**Uimc1 BRCA1-A complex subunit RAP80, Mus musculus**

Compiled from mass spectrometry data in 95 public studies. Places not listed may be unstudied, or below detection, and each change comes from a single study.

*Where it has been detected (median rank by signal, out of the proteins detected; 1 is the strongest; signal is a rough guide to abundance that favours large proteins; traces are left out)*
naive CD4+ T cells [#1500 of 4200 (2 studies, 1300 to 1800)]
activated CD4+ T cells [#2000 of 4600 (2 studies, 1600 to 2400)]
immortalized bone marrow-derived macrophages [#2400 of 5100 (1 study)]
MH22a cells [#2600 of 6300 (1 study)]
B cells [#2700 of 6800 (2 studies, 2600 to 2900)]
spermatocytes [#3000 of 7000 (1 study)]
lymph node T cells [#3000 of 7000 (1 study)]
bone marrow-derived macrophages [#3200 of 7800 (1 study)]
bone marrow inflammatory monocytes [#3000 of 6700 (1 study)]
spleen B cells [#2800 of 5900 (2 studies)]
CD4+ T cells [#3100 of 7100 (5 studies, 2300 to 4600)]
naive CD8+ T cells [#2500 of 4700 (2 studies, 2200 to 2900)]
γδT17 cells [#2900 of 6100 (1 study)]
T cells [#3200 of 6800 (2 studies, 2900 to 3400)]
testis [#3700 of 8900 (2 studies, 3000 to 4400)]
Neuro-2a cells [#3300 of 7200 (2 studies, 2800 to 3900)]
leukemia stem cells [#3100 of 6100 (2 studies, 2400 to 3900)]
E0771 cells [#3100 of 6000 (1 study)]
hepatoma cells [#3800 of 8600 (1 study)]
spleen [#3800 of 8300 (5 studies, 3000 to 5800)]
pancreatic cancer cells [#3500 of 7100 (1 study)]
natural killer cells [#2900 of 4600 (1 study)]
Hepa 1-6 cells [#2900 of 4500 (1 study)]
embryonic fibroblasts [#3900 of 7700 (3 studies, 1900 to 4600)]
CD8+ T cells [#3600 of 6800 (9 studies, middle half 3100 to 3800)]
intestinal crypts [#2800 of 4100 (1 study)]
glomeruli [#4400 of 9700 (1 study)]
round spermatids [#3800 of 7000 (1 study)]
activated B cells [#4000 of 7800 (2 studies, 3600 to 4400)]
microglia [#3800 of 7000 (3 studies, 3000 to 4400)]
B16-F10 cells [#4000 of 7400 (1 study)]
neural retina [#3400 of 5300 (1 study)]
mast cells [#3800 of 6600 (1 study)]
blood progenitor cells [#4300 of 8300 (1 study)]
BV-2 cells [#3700 of 6100 (2 studies)]
RAW264.7 cells [#3800 of 6200 (1 study)]
marginal zone B cells [#3400 of 4900 (1 study)]
splenic marginal zone B cells [#3400 of 4900 (1 study)]
C2C12 cells [#4200 of 7200 (1 study)]
ML-1 cells [#4100 of 7000 (1 study)]
spermatogonia [#4200 of 7300 (1 study)]
Th2 cells [#4200 of 7200 (2 studies, 3800 to 4500)]
embryonic stem cells [#4100 of 6800 (3 studies, 2000 to 4700)]
IMG microglial cells [#4400 of 7700 (2 studies, 4200 to 4700)]
NIH-3T3 cells [#4200 of 6800 (2 studies, 3900 to 4500)]
retina [#3900 of 5800 (3 studies, 3000 to 4300)]
BMA3.1A7 cells [#3900 of 5500 (1 study)]
pluripotent stem cells [#4500 of 7000 (1 study)]
cytotoxic T cells [#4500 of 6800 (3 studies, 3400 to 4600)]
MutuDC cells [#4500 of 6400 (1 study)]
fibroblasts [#5000 of 7900 (1 study)]
thymus [#5200 of 8000 (1 study)]
lung [#6000 of 9700 (1 study)]

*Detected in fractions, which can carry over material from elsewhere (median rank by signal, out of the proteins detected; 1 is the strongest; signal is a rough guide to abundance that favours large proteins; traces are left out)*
embryonic stem cells, chromatin [#2100 of 7900 (1 study)]

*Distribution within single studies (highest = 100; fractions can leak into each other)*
microglia 100, BV-2 cells 12, cultured microglia 6

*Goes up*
wild-type Citrobacter rodentium infection vs uninfected [intestinal epithelial cells isolated from the colon of mice]: 1.4-fold (n=2)
Ndufs4 knockout vs non-targeting control [allograft tumors of mouse melanoma cells grown in C57BL/6 mice]: 1.4-fold (n=4)
zygotene vs leptotene spermatocytes [sorted male germ cells from mouse testis]: 1.8-fold (n=3)

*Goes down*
LPS + IL-4 stimulation vs naive [primary B cells from mouse lymph nodes, activated in culture]: 3.2-fold (n=3)
activated vs naive [primary B cells from mouse lymph nodes]: 1.6-fold (n=3)
LPS and IL-4 (24 h) vs naive [CD19+ B cells sorted from lymph nodes of adult C57BL/6 mice]: 1.8-fold (n=3)
anti-IgM (40 h) vs naive [B cells purified from lymph nodes of adult C57BL/6 mice]: 1.8-fold (n=3)
anti-IgM + anti-CD40 (40 h) vs naive [B cells purified from lymph nodes of adult C57BL/6 mice]: 1.8-fold (n=3)
anti-IgM + anti-CD40 + IL-4 (40 h) vs naive [B cells purified from lymph nodes of adult C57BL/6 mice]: 1.5-fold (n=3)
anti-IgM + IL-4 (40 h) vs naive [B cells purified from lymph nodes of adult C57BL/6 mice]: 1.7-fold (n=3)
CD3/CD28 stimulation for 48 h vs not stimulated, Foxk1 knockout [CD8+ T cells from wild-type mice]: 1.8-fold (n=4)
Clpp knockout vs control, both with non-targeting siRNA [immortalized mouse embryonic fibroblasts]: quantified only in control (n=3)
Clpp knockout plus Lonp1 knockdown vs control [immortalized mouse embryonic fibroblasts]: quantified only in control (n=3)
CHIR99021 only (PD0325901 withdrawn) for 3 days vs 2iL [mouse E14Tg2a embryonic stem cells]: 2.1-fold (n=3)
Slc6a6 (TauT) knockout vs wild type [Lin-negative leukemia stem cells sorted from spleens of leukemic mice]: 1.7-fold (n=5)
hepatocyte Tsc1 knockout with RagA GTP vs wild type [livers of adult female mice after 24 h fasting]: 1.3-fold (n=4)
32 °C vs 37 °C, both in 350 mOsm/l medium [quiescent primary lung fibroblasts from mice, grown to confluence in culture]: 1.4-fold (n=2)
IgE, IL-4 and IL-33 vs untreated [cultured primary mouse mast cells]: 1.8-fold (n=4)
24 h 2D culture of primary hepatocytes vs whole liver [primary hepatocytes isolated from liver of adult male C57BL/6NTac mice and 2D-cultured vs liver of adult male C57BL/6NTac mice]: 2.8-fold (n=8)
early diplotene vs late pachytene spermatocytes [sorted male germ cells from mouse testis]: 1.6-fold (n=3)
Stra8-Cre Rnu11 (U11 snRNA) knockout vs control [testes of postnatal day 14 mice]: 1.7-fold (n=3)

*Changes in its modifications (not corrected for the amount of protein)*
S379 phosphorylation (Q5U5Q9): Fgfr2 lacking exon 18 overexpression vs GFP [mouse NMuMG mammary epithelial cells stably expressing the indicated construct]: 1.5-fold lower (n=4)
S411 phosphorylation (UID73532): 1 Gy X-rays vs unirradiated, 0.5 h after irradiation [mouse IB10 embryonic stem cells]: 2.6-fold higher (n=6)
S423 phosphorylation (Q5U5Q9): HBSS starvation (1 h) vs fed DMEM, in ULK1-re-expressing cells [ULK1/ULK2 double knockout mouse embryonic fibroblasts]: 2.8-fold higher (n=5)
S44 and/or S46 phosphorylation (Q5U5Q9): JAK2 V617F vs wild-type JAK2, both untreated [mouse Ba/F3 pro-B cells expressing JAK2]: quantified only in V617F untreated (n=4)
S665 phosphorylation (Q5U5Q9): dexamethasone vs untreated, both insulin-stimulated [mouse 3T3-L1 adipocytes differentiated in culture]: 1.7-fold higher (n=4)
S665 phosphorylation (Q5U5Q9): dexamethasone vs untreated, both unstimulated [mouse 3T3-L1 adipocytes differentiated in culture]: 1.6-fold higher (n=4)
S665 phosphorylation (Q5U5Q9): ruxolitinib and EPO vs EPO alone, wild-type JAK2 [mouse Ba/F3 pro-B cells expressing JAK2]: 1.7-fold lower (n=4)
S665 phosphorylation (Q5U5Q9): 32 °C vs 37 °C, both in 350 mOsm/l medium [quiescent primary lung fibroblasts from mice, grown to confluence in culture]: 1.4-fold lower (n=2)
S682 phosphorylation (UID73528): 1 Gy X-rays vs unirradiated, 0.5 h after irradiation [mouse IB10 embryonic stem cells]: 2.7-fold higher (n=6)
S689 phosphorylation (Q5U5Q9): quizartinib (24 h) vs untreated [mouse Ba/F3 cells expressing FLT3-ITD with the insertion in the juxtamembrane domain]: 2.2-fold lower (n=4)
S689 phosphorylation (UID2815): 1 Gy X-rays vs unirradiated, 5 min after irradiation [mouse IB10 embryonic stem cells]: 1.5-fold lower (n=6)